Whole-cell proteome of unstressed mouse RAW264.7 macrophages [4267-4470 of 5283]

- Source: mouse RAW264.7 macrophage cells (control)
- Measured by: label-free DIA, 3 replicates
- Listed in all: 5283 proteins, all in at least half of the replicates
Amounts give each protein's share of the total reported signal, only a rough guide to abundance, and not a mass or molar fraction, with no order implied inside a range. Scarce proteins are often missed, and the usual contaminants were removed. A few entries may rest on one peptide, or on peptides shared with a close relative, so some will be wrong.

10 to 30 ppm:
gene name	description
Abca3	Phospholipid-transporting ATPase ABCA3
Abhd5	1-acylglycerol-3-phosphate O-acyltransferase ABHD5
Abi3	ABI gene family member 3
Agpat5	1-acyl-sn-glycerol-3-phosphate acyltransferase epsilon
Aldh1b1	Aldehyde dehydrogenase X, mitochondrial
Ap5b1	AP-5 complex subunit beta-1
Apaf1	Apoptotic protease-activating factor 1
Aptx	Aprataxin
Arap3	Arf-GAP with Rho-GAP domain, ANK repeat and PH domain-containing protein 3
Arid2	AT-rich interactive domain-containing protein 2
Atp11a	Phospholipid-transporting ATPase IH
Atp8a1	Phospholipid-transporting ATPase IA
Atxn3	Ataxin-3
Bcap29	B-cell receptor-associated protein 29
Bloc1s3	Biogenesis of lysosome-related organelles complex 1 subunit 3
Brap	BRCA1-associated protein
Brd1	Bromodomain-containing protein 1
Bri3	Membrane protein BRI3
Brpf1	Peregrin
Camk2g	Calcium/calmodulin-dependent protein kinase type II subunit gamma
Card19	Caspase recruitment domain-containing protein 19
Carhsp1	Calcium-regulated heat stable protein 1
Cbll1	E3 ubiquitin-protein ligase Hakai
Ccdc12	Coiled-coil domain-containing protein 12
Ccdc137	Coiled-coil domain-containing protein 137
Ccdc25	Coiled-coil domain-containing protein 25
Ccnl1	Cyclin-L1
Cdkal1	Threonylcarbamoyladenosine tRNA methylthiotransferase
Cdkn1a	Cyclin-dependent kinase inhibitor 1
Chd8	Chromodomain-helicase-DNA-binding protein 8
Chuk	Inhibitor of nuclear factor kappa-B kinase subunit alpha
Clcn5	H(+)/Cl(-) exchange transporter 5
Clec5a	C-type lectin domain family 5 member A
Cnep1r1	Nuclear envelope phosphatase-regulatory subunit 1
Cnot7	CCR4-NOT transcription complex subunit 7
Coq4	Ubiquinone biosynthesis protein COQ4 homolog, mitochondrial
Coq7	NADPH-dependent 3-demethoxyubiquinone 3-hydroxylase, mitochondrial
Cpsf7	Cleavage and polyadenylation specificity factor subunit 7
Cwf19l2	CWF19-like protein 2
Cyp4v2	Cytochrome P450 4V2
Dalrd3	DALR anticodon-binding domain-containing protein 3
Dcaf12l1	DDB1- and CUL4-associated factor 12-like protein 1
Ddx55	ATP-dependent RNA helicase DDX55
Derpc	Decreased expression in renal and prostate cancer protein
Dhrsx	Polyprenol dehydrogenase
Dlg1	Disks large homolog 1
Dnajc17	DnaJ homolog subfamily C member 17
Dyrk1a	Dual specificity tyrosine-phosphorylation-regulated kinase 1A
Efr3a	Protein EFR3 homolog A
Ehmt1	Histone-lysine N-methyltransferase EHMT1
Ell	RNA polymerase II elongation factor ELL
Erc1	ELKS/Rab6-interacting/CAST family member 1
Ercc1	DNA excision repair protein ERCC-1
F8a1	40-kDa huntingtin-associated protein
Fadd	FAS-associated death domain protein
Fam234a	Protein FAM234A
Fars2	Phenylalanine--tRNA ligase, mitochondrial
Fbxo22	F-box only protein 22
Fmnl3	Formin-like protein 3
Fosl2	Fos-related antigen 2
Foxk2	Forkhead box protein K2
Gamt	Guanidinoacetate N-methyltransferase
Glmn	Glomulin
Gpatch11	G patch domain-containing protein 11
Gtf2h3	General transcription factor IIH subunit 3
Gtf2h4	General transcription factor IIH subunit 4
Haus8	HAUS augmin-like complex subunit 8
Hdhd3	Haloacid dehalogenase-like hydrolase domain-containing protein 3
Helz2	3'-5' exoribonuclease HELZ2
Hps6	BLOC-2 complex member HPS6
Ibtk	Inhibitor of Bruton tyrosine kinase
Icmt	Protein-S-isoprenylcysteine O-methyltransferase
Ifi203	Interferon-activable protein 203
Ift22	Intraflagellar transport protein 22 homolog
Ikbkg	NF-kappa-B essential modulator
Inpp5b	Type II inositol 1,4,5-trisphosphate 5-phosphatase
Inpp5f	Phosphatidylinositide phosphatase SAC2
Irak2	Interleukin-1 receptor-associated kinase-like 2
Irf2	Interferon regulatory factor 2
Irf8	Interferon regulatory factor 8
Isca1	Iron-sulfur cluster assembly 1 homolog, mitochondrial
Itch	E3 ubiquitin-protein ligase Itchy
Itgal	Integrin alpha-L
Itgb7	Integrin beta-7
Jak1	Tyrosine-protein kinase JAK1
Kdm5c	Lysine-specific demethylase 5C
Klf13	Krueppel-like factor 13
Klhl9	Kelch-like protein 9
Leo1	RNA polymerase-associated protein LEO1
Limd1	LIM domain-containing protein 1
Lmf2	Lipase maturation factor 2
Lonp2	Lon protease homolog 2, peroxisomal
Lxn	Latexin
Ly9	T-lymphocyte surface antigen Ly-9
Maea	E3 ubiquitin-protein transferase MAEA
Map4k1	Mitogen-activated protein kinase kinase kinase kinase 1
Mcee	Methylmalonyl-CoA epimerase, mitochondrial
Med19	Mediator of RNA polymerase II transcription subunit 19
Men1	Menin
Mettl6	tRNA N(3)-cytidine methyltransferase METTL6
Mib2	E3 ubiquitin-protein ligase MIB2
Mmtag2	Multiple myeloma tumor-associated protein 2 homolog
Morf4l2	Mortality factor 4-like protein 2
Mycbp2	E3 ubiquitin-protein ligase MYCBP2
Ncaph2	Condensin-2 complex subunit H2
Ncdn	Neurochondrin
Ncs1	Neuronal calcium sensor 1
Nedd1	Protein NEDD1
Nelfe	Negative elongation factor E
Nmd3	60S ribosomal export protein NMD3
Nme7	Nucleoside diphosphate kinase homolog 7
Noa1	Nitric oxide-associated protein 1
Nol7	U3 small nucleolar RNA-associated protein NOL7
Ntpcr	Cancer-related nucleoside-triphosphatase homolog
Orc4	Origin recognition complex subunit 4
Os9	Protein OS-9
Oxr1	Oxidation resistance protein 1
P2rx7	P2X purinoceptor 7
Paox	Peroxisomal N(1)-acetyl-spermine/spermidine oxidase
Pcid2	PCI domain-containing protein 2
Pdpk1	3-phosphoinositide-dependent protein kinase 1
Pecr	Peroxisomal trans-2-enoyl-CoA reductase
Peds1	Plasmanylethanolamine desaturase 1
Phf10	PHD finger protein 10
Plcl2	Inactive phospholipase C-like protein 2
Plekhg5	Pleckstrin homology domain-containing family G member 5
Pomk	Protein O-mannose kinase
Pop5	Ribonuclease P/MRP protein subunit POP5
Ppic	Peptidyl-prolyl cis-trans isomerase C
Ppip5k1	Inositol hexakisphosphate and diphosphoinositol-pentakisphosphate kinase 1
Ppm1h	Protein phosphatase 1H
Prkag1	5'-AMP-activated protein kinase subunit gamma-1
Prkrip1	PRKR-interacting protein 1
Pxk	PX domain-containing protein kinase-like protein
Q6PIU9	Uncharacterized protein FLJ45252 homolog
Qsox2	Sulfhydryl oxidase 2
Rab12	Ras-related protein Rab-12
Rabgef1	Rab5 GDP/GTP exchange factor
Rad51ap1	RAD51-associated protein 1
Raf1	RAF proto-oncogene serine/threonine-protein kinase
Rbfox2/Rbfox1	RNA binding protein fox-1 homolog 2
Reep4	Receptor expression-enhancing protein 4
Relch	RAB11-binding protein RELCH
Rfx5	DNA-binding protein Rfx5
Rnf115	E3 ubiquitin-protein ligase RNF115
Rps6kb2	Ribosomal protein S6 kinase beta-2
Sap30	Histone deacetylase complex subunit SAP30
Sgk3	Serine/threonine-protein kinase Sgk3
Sh3bgrl2	SH3 domain-binding glutamic acid-rich-like protein 2
Siae	Sialate O-acetylesterase
Slc12a7	Solute carrier family 12 member 7
Slc17a5	Sialin
Slc30a5	Proton-coupled zinc antiporter SLC30A5
Slc35b1	Solute carrier family 35 member B1
Slc38a2	Sodium-coupled neutral amino acid symporter 2
Smarcd1	SWI/SNF-related matrix-associated actin-dependent regulator of chromatin subfamily D member 1
Snx20	Sorting nexin-20
Snx30	Sorting nexin-30
Snx7	Sorting nexin-7
Spc24	Kinetochore protein Spc24
Sra1	Steroid receptor RNA activator 1
Ssna1	Microtubule nucleation factor SSNA1
St3gal6	Type 2 lactosamine alpha-2,3-sialyltransferase
Stag1	Cohesin subunit SA-1
Stard5	StAR-related lipid transfer protein 5
Stx17	Syntaxin-17
Stx6	Syntaxin-6
Sumf1	Formylglycine-generating enzyme
Taf2	Transcription initiation factor TFIID subunit 2
Tatdn1	Deoxyribonuclease TATDN1
Tbpl1	TATA box-binding protein-like 1
Telo2	Telomere length regulation protein TEL2 homolog
Thap11	THAP domain-containing protein 11
Tmem168	Transmembrane protein 168
Tmem41a	Transmembrane protein 41A
Tmem9b	Transmembrane protein 9B
Tmtc3	Protein O-mannosyl-transferase TMTC3
Top3b	DNA topoisomerase 3-beta-1
Tp53bp1	TP53-binding protein 1
Tpcn1	Two pore calcium channel protein 1
Tpk1	Thiamine pyrophosphokinase 1
Trrap	Transformation/transcription domain-associated protein
Tsen54	tRNA-splicing endonuclease subunit Sen54
Ttc33	Tetratricopeptide repeat protein 33
Tut1	Speckle targeted PIP5K1A-regulated poly(A) polymerase
Twsg1	Twisted gastrulation protein homolog 1
Txn2	Thioredoxin, mitochondrial
Tyms	Thymidylate synthase
Ube2c	Ubiquitin-conjugating enzyme E2 C
Ube2h	Ubiquitin-conjugating enzyme E2 H
Ubr2	E3 ubiquitin-protein ligase UBR2
Uevld	Ubiquitin-conjugating enzyme E2 variant 3
Uhrf2	E3 ubiquitin-protein ligase UHRF2
Uqcc3	Ubiquinol-cytochrome-c reductase complex assembly factor 3
Vcpkmt	Protein N-lysine methyltransferase METTL21D
Vipas39	Spermatogenesis-defective protein 39 homolog
Vkorc1l1	Vitamin K epoxide reductase complex subunit 1-like protein 1
Vrk3	Serine/threonine-protein kinase VRK3
Vsir	V-type immunoglobulin domain-containing suppressor of T-cell activation
Wac	WW domain-containing adapter protein with coiled-coil
Wdr73	Integrator complex assembly factor WDR73
Ydjc	Carbohydrate deacetylase
Zdhhc20	Palmitoyltransferase ZDHHC20
Znf346	Zinc finger protein 346